DNA-directed RNA polymerase II subunit RPB3 (POLR2C) in Sus scrofa [I3LCH3]

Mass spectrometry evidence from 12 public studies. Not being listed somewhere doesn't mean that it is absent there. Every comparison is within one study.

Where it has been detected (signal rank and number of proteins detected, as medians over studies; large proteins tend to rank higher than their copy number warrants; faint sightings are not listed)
  pancreatic ductal organoids; #2100 of 8300 (1 study)
  peripheral blood mononuclear cells; #1300 of 2800 (1 study)
  duodenum; #1500 of 3500 (1 study)
  granulosa cells; #1600 of 3700 (2 studies, 1200 to 2100)
  liver; #2000 of 5600 (1 study)
  pancreas; #2200 of 6500 (2 studies, 1700 to 2700)
  lung; #2100 of 4600 (1 study)
  ileum; #2000 of 3300 (1 study)
  jejunum; #2000 of 3500 (1 study)
  endometrium; #2700 of 5100 (1 study)
  right ventricle; #3000 of 5000 (1 study)
  left atrium; #3100 of 5200 (1 study)
  right atrium; #3200 of 5200 (1 study)
  left ventricle; #3300 of 5000 (1 study)
  pituitary gland; #3800 of 6400 (1 study)